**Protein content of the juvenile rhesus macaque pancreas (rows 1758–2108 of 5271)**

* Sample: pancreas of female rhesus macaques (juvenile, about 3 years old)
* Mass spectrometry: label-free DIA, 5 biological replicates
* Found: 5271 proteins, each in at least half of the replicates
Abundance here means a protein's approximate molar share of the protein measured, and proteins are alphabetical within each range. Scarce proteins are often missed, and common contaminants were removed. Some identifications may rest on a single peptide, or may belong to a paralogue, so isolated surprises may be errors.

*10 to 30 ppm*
A0A1D5Q088; A0A1D5Q0S1; A0A1D5Q231; A0A1D5Q473; A0A1D5Q4C8; A0A1D5Q4D5; A0A1D5Q4G7; A0A1D5Q547; A0A1D5Q5X1; A0A1D5Q7G4; A0A1D5Q7S9; A0A1D5Q8U8; A0A1D5Q950; A0A1D5QA53; A0A1D5QBE0; A0A1D5QEH5; A0A1D5QG31; A0A1D5QGP4; A0A1D5QIR6; A0A1D5QJ98; A0A1D5QJQ3.
A0A1D5QKE3; A0A1D5QKS3; A0A1D5QNU8; A0A1D5QQL7; A0A1D5QRF5; A0A1D5QTB6; A0A1D5QTK4; A0A1D5QYT5; A0A1D5R0P8; A0A1D5R2C0; A0A1D5R2G8; A0A1D5R2P6; A0A1D5R3M3; A0A1D5R6H8; A0A1D5R7B1; A0A1D5R7G8; A0A1D5R848; A0A1D5RCC5; A0A1D5RD87; A0A1D5RDD4; A0A1D5RH63.
A0A1D5RHG2; A0A1D5RIA2; A0A1D5RJ46; A0A1D5RJM0; A0A1D5RK01; A0A1D5RL12; A1CF (APOBEC1 complementation factor) [F7EC06]; ABHD11 (sn-1-specific diacylglycerol lipase ABHD11) [F7GT51]; ABHD16A (Phosphatidylserine lipase ABHD16A) [F6QWX1]; ABI1 (Abl interactor 1) [F7C4B0]; ACAD11 (Acyl-CoA dehydrogenase family member 11) [F7DF58]; ADSS2 (Adenylosuccinate synthetase isozyme 2) [F7HTL0]; AGL (Glycogen debranching enzyme) [H9EVF1]; AGO1 (Protein argonaute-1) [H9FSW2]; AGR3 (Anterior gradient 3, protein disulphide isomerase family member) [F7FV11]; ALG11 (GDP-Man:Man(3)GlcNAc(2)-PP-Dol alpha-1,2-mannosyltransferase) [H9FUM4]; AMBP (Protein AMBP) [F6UQI4]; AP2M1 (AP-2 complex subunit mu) [A0A1D5QBS6]; APOE (Apolipoprotein E) [I2CYL7]; ARL8B (ADP-ribosylation factor-like protein 8B) [F7F1D7]; ARMCX3 (Armadillo repeat-containing X-linked protein 3) [F6RKR8].
ARPIN (Arpin) [A0A1D5RGH7]; ATAD1 (Outer mitochondrial transmembrane helix translocase) [A0A1D5R0U6]; ATG3 (Ubiquitin-like-conjugating enzyme ATG3) [F7D7B0]; ATP4A (Sodium/potassium-transporting ATPase subunit alpha) [A0A1D5QS90]; ATP6V0A1 (V-type proton ATPase subunit a) [A0A1D5RJA9]; ATP6V0D1 (V-type proton ATPase subunit) [A0A1D5RDE4]; ATP6V1E1 (ATPase H+ transporting V1 subunit E1) [A0A1D5Q5L0]; ATP6V1H (V-type proton ATPase subunit H) [F6SP98]; AUH (AU RNA binding methylglutaconyl-CoA hydratase) [F7APJ9]; BEGAIN (Brain enriched guanylate kinase associated) [A0A1D5Q2G4]; BIN1 (Bridging integrator 1) [A0A1D5Q949]; BOLA2 (BolA-like protein 2) [H9F2J9]; C14H11orf54 (Mediator complex subunit 17) [F6ZAJ9]; C4B (Complement C4-B preproprotein) [H9YW54]; C9 (Complement component C9) [F7GRY2]; CAPG (Macrophage-capping protein) [G7NAI4]; CASP6 (Caspase-6) [F7GYT8]; CAVIN2 (Caveolae associated protein 2) [F7BLE8]; CCBL1 (Kynurenine--oxoglutarate transaminase 1) [I0FMC8]; CCDC149 (Coiled-coil domain-containing protein 149 isoform 2) [H9G1M4]; CCDC25 (Coiled-coil domain-containing protein 25) [F7FV07].
CDC5L (Cell division cycle 5-like protein) [F7BX98]; CEP170B (Centrosomal protein 170B) [F7CND6]; CFTR (Cystic fibrosis transmembrane conductance regulator) [F6WNW7]; CHGB (Secretogranin-1) [F6RXB4]; CHMP5 (Charged multivesicular body protein 5) [A0A1D5Q4W1]; CHP1 (Calcineurin like EF-hand protein 1) [A0A1D5R6I4]; CLPTM1L (Lipid scramblase CLPTM1L) [F7CT38]; CMAS (N-acylneuraminate cytidylyltransferase) [F7H7Q2]; CNN3 (Calponin) [A0A1D5QZM8]; COBLL1 (Cordon-bleu WH2 repeat protein like 1) [F6XAI4]; COMMD1 (COMM domain-containing protein 1) [A0A1D5R2B5]; COPS5 (COP9 signalosome complex subunit 5) [F7H142]; COPS6 (COP9 signalosome complex subunit 6) [F6YPF9]; COQ9 (Ubiquinone biosynthesis protein) [H9F383]; COX20 (Cytochrome c oxidase assembly protein COX20, mitochondrial) [A0A1D5QVD5]; CPSF6 (Cleavage and polyadenylation specificity factor subunit 6) [A0A1D5R0C8]; CPSF7 (Cleavage and polyadenylation specificity factor subunit 7) [A0A1D5QDE6]; CPT1A (Carnitine O-palmitoyltransferase 1, liver isoform) [F7GJ40]; CTBP1 (C-terminal-binding protein 1) [A0A1D5RJE7]; D2HGDH (D-2-hydroxyglutarate dehydrogenase, mitochondrial) [F6YN82]; DARS2 (Aspartate--tRNA ligase, mitochondrial) [F6UXG7].
DBNL (Drebrin-like protein) [H9FTD9]; DCTN1 (Dynactin subunit 1) [A0A1D5QG94]; DCTN3 (Dynactin subunit 3) [F7HC42]; DDX19A (RNA helicase) [F6RXY4]; DERA (Deoxyribose-phosphate aldolase) [F6XLA4]; DNAJC11 (DnaJ heat shock protein family (Hsp40) member C11) [F6RU29]; DTD2 (D-aminoacyl-tRNA deacylase 2) [F6VY10]; DTNA (Dystrobrevin) [A0A1D5Q0U9]; EEPD1 (Endonuclease/exonuclease/phosphatase family domain-containing protein 1) [F7G8W8]; EGK_00225 (Serine/threonine-protein kinase mTOR) [G7MGU8]; EGK_01892 (Torsin-1A-interacting protein 1) [G7MF61]; EGK_02462 (Endoplasmic reticulum-Golgi intermediate compartment protein) [G7N4Z1]; EGK_02625 (Mitochondrial antiviral-signaling protein) [G7N2V5]; EGK_03108 (NADH dehydrogenase [ubiquinone] 1 alpha subcomplex subunit 6) [G7N433]; EGK_04022 (Selenocysteine-specific elongation factor) [G7N7W0]; EGK_04130 (Thioredoxin reductase 1, cytoplasmic) [G7N5B1]; EGK_04486 (Growth factor receptor-bound protein 14) [G7N872]; EGK_05707 (Ig-like domain-containing protein) [G7NAZ4]; EGK_05708 (Ig-like domain-containing protein) [G7NAZ5]; EGK_05989 (Dr1-associated corepressor) [G7NC77]; EGK_06034 (ADP-ribosylation factor-like protein 2) [G7NCG8].
EGK_06231 (182 kDa tankyrase-1-binding protein) [G7NDB3]; EGK_06335 (Very-long-chain 3-oxoacyl-CoA reductase) [G7NDJ4]; EGK_06964 (Probable ATP-dependent RNA helicase DDX6) [G7NCD2]; EGK_07760 (Frataxin, mitochondrial) [G7NGA0]; EGK_08523 (Medium-chain acyl-CoA ligase ACSF2, mitochondrial) [G7NHG6]; EGK_08894 (Beta-2-glycoprotein 1) [G7NJA8]; EGK_08987 (Integrin beta) [G7NGQ4]; EGK_10578 (Delta(3,5)-Delta(2,4)-dienoyl-CoA isomerase, mitochondrial) [G7NNJ2]; EGK_11038 (Leukocyte receptor cluster member 4) [G7NN63]; EGK_11226 (Oxygen-dependent coproporphyrinogen-III oxidase, mitochondrial) [G7MK07]; EGK_11809 (Histidine-rich glycoprotein) [G7MJ28]; EGK_12173 (Dynein light intermediate chain) [G7MK02]; EGK_12206 (LIM zinc-binding domain-containing protein) [G7MK81]; EGK_13993 (Immediate early response 3-interacting protein 1) [G7MM09]; EGK_14006 (Armadillo repeat-containing protein 10) [G7MM19]; EGK_14008 (Mitochondrial-processing peptidase subunit beta) [G7MM21]; EGK_14957 (Adenosine 3'-phospho 5'-phosphosulfate transporter 1) [G7MPG3]; EGK_15484 (Cation-independent mannose-6-phosphate receptor) [G7MR04]; EGK_15513 (Afadin) [G7MR78]; EGK_16447 (Complement component C7) [G7MV54]; EGK_17680 (Secretory carrier-associated membrane protein) [G7MYC4].
EGK_18009 (Protein arginine N-methyltransferase 5) [G7MX29]; EGK_18377 (Iron-sulfur cluster assembly 2 homolog, mitochondrial) [G7MYT2]; EGK_18389 (Acylphosphatase) [G7MYU3]; EGK_18912 (DNA-dependent protein kinase catalytic subunit) [G7MZ94]; EGK_19417 (Aldo-keto reductase family 1 member C3) [G7N1H9]; EIF2B1 (Translation initiation factor eIF2B subunit alpha) [H9ETU6]; EIF2B2 (Translation initiation factor eIF2B subunit beta) [F7HB02]; ELMOD2 (ELMO domain containing 2) [F6VUN8]; ELOC (Elongin-C) [G7MZK3]; EMC7 (Endoplasmic reticulum membrane protein complex subunit 7) [F7GVU4]; EPB41L2 (Erythrocyte membrane protein band 4.1 like 2) [F7BWK5]; EPHX2 (Bifunctional epoxide hydrolase 2) [H9FR42]; EPS8L2 (Epidermal growth factor receptor kinase substrate 8-like protein 2) [A0A1D5R0H5]; ERICH4 (2-oxoisovalerate dehydrogenase subunit alpha) [F6Z1E5]; EWSR1 (RNA-binding protein EWS) [F7FHZ4]; EXOC4 (Exocyst complex component Sec8) [G7MME5]; F1D882 (Anti-quaternary epitope monoclonal antibody heavy chain); F6PTJ8; F6R5H2; F6S8C8; F6SXG0.
F6T624; F6T9P0; F6TG20; F6W8L6; F6XD71; F7ALX8; F7BKH1; F7C0H2; F7D7L3 (Ig-like domain-containing protein); F7D9J7; F7DTM2; F7F3H5; F7FRI0; F7FXC0; F7GF27; F7H0R2; F7H4T4; F7H802; F7HGF6; F7HQL2; F7HSJ3.
FAM98A (Family with sequence similarity 98 member A) [F7BNZ9]; FDPS (Farnesyl pyrophosphate synthase) [F7FI27]; FUCA1 (Tissue alpha-L-fucosidase) [F6Z3H3]; GALK1 (Galactokinase) [F7DF76]; GET4 (Golgi to ER traffic protein 4 homolog) [H9FVN4]; GMPS (GMP synthase [glutamine-hydrolyzing]) [A0A1D5RIJ5]; GNAQ (Guanine nucleotide-binding protein subunit alpha) [H9FT55]; GNE (Bifunctional UDP-N-acetylglucosamine 2-epimerase/N-acetylmannosamine kinase) [A0A1D5Q9K1]; GNL1 (Guanine nucleotide-binding protein-like 1) [G7MRF1]; GNPNAT1 (Glucosamine 6-phosphate N-acetyltransferase) [F7BLF8]; GOLPH3 (Golgi phosphoprotein 3) [H9EPH9]; GOLT1B (Golgi transport 1B) [A0A1D5R1M2]; GRB2 (Growth factor receptor-bound protein 2) [G7NGP6]; GRHPR (Glyoxylate reductase/hydroxypyruvate reductase) [H9G201]; GRPEL1 (GrpE protein homolog) [F6PNE3]; GRSF1 (G-rich sequence factor 1) [F6X6F5]; GYG1 (glycogenin glucosyltransferase) [A0A1D5RA91]; H1-5 (H1.5 linker histone, cluster member) [G7MR94]; H2AC20 (Histone H2A) [F7BRD9]; H9ENN3; H9FPF5.
H9H2M7; HBS1L (HBS1-like protein) [H9EV10]; HDHD5 (Haloacid dehalogenase-like hydrolase domain-containing 5) [F6S2T2]; HGS (Hepatocyte growth factor-regulated tyrosine kinase substrate) [A0A1D5QWJ6]; HPCAL1 (Hippocalcin-like protein 1) [F6ZAW8]; HSPB8 (Heat shock protein beta-8) [F7HTN7]; HSPE1 (10 kDa heat shock protein, mitochondrial) [F6W5E9]; I0FTC4; IAH1 (Isoamyl acetate-hydrolyzing esterase 1 homolog) [F7EV90]; ICMT (Protein-S-isoprenylcysteine O-methyltransferase) [F7H607]; IDH3B (Isocitrate dehydrogenase [NAD] subunit, mitochondrial) [F6URC2]; IFT122 (Intraflagellar transport protein 122 homolog) [F6VBT6]; ILVBL (2-hydroxyacyl-CoA lyase 2) [F6YYE8]; KIF13B (Kinesin family member 13B) [A0A1D5Q689]; KPNA3 (Importin subunit alpha) [H9FU81]; KTN1 (Kinectin 1) [A0A1D5R8F5]; LARP1B (La ribonucleoprotein 1B) [F7DKZ1]; LDHD (Probable D-lactate dehydrogenase, mitochondrial) [F7HT65]; LETM1 (Mitochondrial proton/calcium exchanger protein) [A0A1D5QZE9]; LGALS3 (Galectin) [F7ETJ8]; LGALS4 (Galectin) [F6XH16].
LOC711104 (RNA-binding protein Luc7-like) [F7H3U6]; LZIC (Protein LZIC) [G7MGT6]; MACROH2A2 (Core histone macro-H2A) [F7GWS8]; Mamu-B (MHC class I antigen) [B6DYB3]; Mamu-DPB1 (MHC class II protein) [A0A0M7B5C6]; MAP3K3 (mitogen-activated protein kinase kinase kinase) [A0A1D5QJ66]; MAPK3 (Mitogen-activated protein kinase) [H9F856]; MECR (Enoyl-[acyl-carrier-protein] reductase, mitochondrial) [F6RDJ9]; MMAB (Corrinoid adenosyltransferase MMAB) [H9F426]; MRI1 (Methylthioribose-1-phosphate isomerase) [G7NLY1]; MRPL13 (Large ribosomal subunit protein uL13m) [F7HQC8]; MRPL19 (Large ribosomal subunit protein bL19m) [G7NAG1]; MRPL37 (Large ribosomal subunit protein mL37) [F7H0G3]; MRPS18A (Large ribosomal subunit protein mL66) [H9FWJ2]; MTCP1NB (Cx9C motif-containing protein 4) [F6QM91]; MTHFD2 (Tetrahydrofolate dehydrogenase/cyclohydrolase NAD(P)-binding domain-containing protein) [A0A1D5QU80]; MYADM (Myeloid-associated differentiation marker) [G7NN51]; MYCBP (MYC binding protein) [A0A1D5QVN5]; MYO1B (Unconventional myosin-Ib) [F7AJ56]; NAA15 (N-alpha-acetyltransferase 15, NatA auxiliary subunit) [I0FGK4]; NAAA (N-acylethanolamine-hydrolyzing acid amidase) [F6V4H4].
NCKAP1 (Nck-associated protein 1) [F7BW72]; NCSTN (Nicastrin) [F7EHT7]; ND5 (NADH-ubiquinone oxidoreductase chain 5) [A0A088CFX4]; NDUFB7 (NADH dehydrogenase [ubiquinone] 1 beta subcomplex subunit 7) [F7E420]; NHERF1 (Na(+)/H(+) exchange regulatory cofactor NHE-RF1) [F6TPX1]; NMT1 (Glycylpeptide N-tetradecanoyltransferase) [A0A1D5QTZ0]; NPLOC4 (Nuclear protein localization protein 4 homolog) [A0A1D5R7R2]; NPTN (Neuroplastin) [F6YT38]; OCRL (Inositol polyphosphate 5-phosphatase OCRL) [F7EWX0]; OPA1 (Dynamin-like GTPase OPA1, mitochondrial) [A0A1D5QJA5]; ORM1 (Alpha-1-acid glycoprotein) [F7H7G9]; PAFAH1B3 (Platelet-activating factor acetylhydrolase IB subunit alpha1) [F7GVZ1]; PAK1 (non-specific serine/threonine protein kinase) [F7D0C3]; PAK2 (non-specific serine/threonine protein kinase) [F7GWI2]; PAM (Peptidylglycine alpha-amidating monooxygenase) [F7BDW8]; PBDC1 (Polysaccharide biosynthesis domain containing 1) [F7BGP6]; PDAP1 (PDGFA associated protein 1) [F7BKG0]; PER1 (Period circadian regulator 1) [A0A1I7Q485]; PI4K2A (4-hydroxy-2-oxoglutarate aldolase, mitochondrial) [F7GG87]; PIP4K2C (Phosphatidylinositol 5-phosphate 4-kinase type-2 gamma) [F6R9Q5]; PITHD1 (PITH domain-containing protein 1) [F7CKL5].
PLBD1 (Phospholipase B-like) [F6TC57]; PNPO (Pyridoxine-5'-phosphate oxidase) [A0A1D5Q928]; PPOX (Protoporphyrinogen oxidase) [F6WU54]; PPP5C (Serine/threonine-protein phosphatase) [F6XI05]; PPT1 (Palmitoyl-protein thioesterase 1) [A0A1D5QL55]; PRKAR1A (cAMP-dependent protein kinase type I-alpha regulatory subunit) [F6WM87]; PRKCA (Protein kinase C) [H9EMT3]; PRPF38A (Pre-mRNA-splicing factor 38A) [H9EQH0]; PRPF8 (Pre-mRNA-processing-splicing factor 8) [G7NHM1]; PRTG (Protogenin) [F6PWZ4]; PSMD6 (26S proteasome non-ATPase regulatory subunit 6) [F7GFM2]; PSMD7 (26S proteasome non-ATPase regulatory subunit 7) [F6TS39]; PTGS1 (Prostaglandin G/H synthase 1) [A0A1D5Q8P3]; PURB (Purine rich element binding protein B) [I2CY42]; QPCT (Glutaminyl-peptide cyclotransferase) [F7GTQ0]; RAB21 (Ras-related protein Rab-21) [A0A1D5QIE2]; RAB27A (small monomeric GTPase) [F6PJI4]; RAB27B (small monomeric GTPase) [F7E4I1]; RAB4A (Ras-related protein Rab-4) [F7F8R4]; RAB5C (small monomeric GTPase) [A0A1D5QW07]; RALB (small monomeric GTPase) [A0A1D5R129].
RBBP4 (RB binding protein 4, chromatin remodeling factor) [A0A1D5RC03]; RCC1 (Regulator of chromosome condensation) [F7H672]; RCC2 (Protein RCC2) [H9ZB97]; RDH11 (NADP-retinol dehydrogenase) [F7C225]; RHOB (Rho-related GTP-binding protein RhoB) [G7N9H0]; RNF126 (E3 ubiquitin-protein ligase RNF126) [A0A1D5RL18]; RPS6KA1 (non-specific serine/threonine protein kinase) [A0A1D5QBJ3]; RSL1D1 (Ribosomal L1 domain-containing protein 1) [A0A1D5QK61]; RTCA (RNA 3'-terminal phosphate cyclase) [F7HIB0]; RTN4IP1 (NAD(P)H oxidoreductase RTN4IP1, mitochondrial) [G7MQ06]; SAFB2 (Scaffold attachment factor B2) [A0A1D5R145]; SAMHD1 (Deoxynucleoside triphosphate triphosphohydrolase SAMHD1) [F6WNQ8]; SCG2 (Secretogranin-2) [A0A1D5QSE0]; SELENOT (Selenoprotein T) [F6U3K0]; SFXN2 (Sidoreflexin) [H9F5V7]; SKIC8 (Superkiller complex protein 8) [F7DDS1]; SLC25A13 (Electrogenic aspartate/glutamate antiporter SLC25A13, mitochondrial) [A0A1D5QP46]; SLC25A20 (Mitochondrial carnitine/acylcarnitine carrier protein) [F6Q4M5]; SLC33A1 (Acetyl-coenzyme A transporter 1) [G7MJG2]; SLC39A11 (Zinc transporter ZIP11) [F7AKR0]; SLC39A14 (Metal cation symporter ZIP14) [A0A1D5Q778].
SLK (non-specific serine/threonine protein kinase) [F6PXX8]; SMC3 (Structural maintenance of chromosomes protein) [A0A1D5R8F6]; SMU1 (WD40 repeat-containing protein SMU1) [F6WPA8]; SOD3 (Superoxide dismutase [Cu-Zn]) [F7H9D9]; SPATA20 (Spermatogenesis-associated protein 20) [F7H9M1]; SRRM1 (Serine/arginine repetitive matrix protein 1) [F7H421]; SSH3 (protein-serine/threonine phosphatase) [F7AK49]; ST7L (Suppressor of tumorigenicity 7 protein-like) [F7CW41]; STK24 (Serine/threonine-protein kinase 24) [F7H3J5]; STOML3 (Stomatin like 3) [F6UXM2]; STUB1 (E3 ubiquitin-protein ligase CHIP) [H9FNL3]; STXBP5 (Syntaxin-binding protein 5) [F7GIA1]; SYAP1 (Synapse-associated protein 1) [G7NSB4]; SYNGR1 (Synaptogyrin 1) [A0A1D5Q8X0]; SYVN1 (E3 ubiquitin-protein ligase synoviolin) [F6ZQL6]; TARDBP (TAR DNA-binding protein 43) [H9EMX3]; TBC1D15 (TBC1 domain family member 15) [A0A1D5QL52]; TBK1 (Serine/threonine-protein kinase TBK1) [F7DBZ3]; TES (Testin) [F7ERF2]; TFAM (Transcription factor A, mitochondrial) [F7FXP0]; THEM6 (Protein THEM6) [I2CUF3].
TMEM115 (Transmembrane protein 115) [F7F5U5]; TMEM126A (Transmembrane protein 126A) [F6W686]; TMEM198 (Transmembrane protein 198) [H9EU83]; TMEM64 (Transmembrane protein 64) [A0A1D5QK40]; TMUB1 (Transmembrane and ubiquitin-like domain-containing protein 1) [F6VS37]; TMX4 (Thioredoxin related transmembrane protein 4) [F7HDA1]; TPRKB (EKC/KEOPS complex subunit TPRKB) [A0A1D5QZU1]; UCHL1 (Ubiquitin carboxyl-terminal hydrolase) [A0A1D5RBB0]; UCHL3 (Ubiquitin carboxyl-terminal hydrolase) [F7ETM9]; VKORC1L1 (vitamin-K-epoxide reductase (warfarin-sensitive)) [A0A1D5Q1P1]; VPS25 (Vacuolar protein-sorting-associated protein 25) [F6UGE3]; WFS1 (Wolframin) [F6Z3A4]; XYLB (Xylulose kinase) [A0A1D5R7B3]; YIPF4 (Protein YIPF) [F7GMV2]; ZW10 (Centromere/kinetochore protein zw10 homolog) [F7GVG6].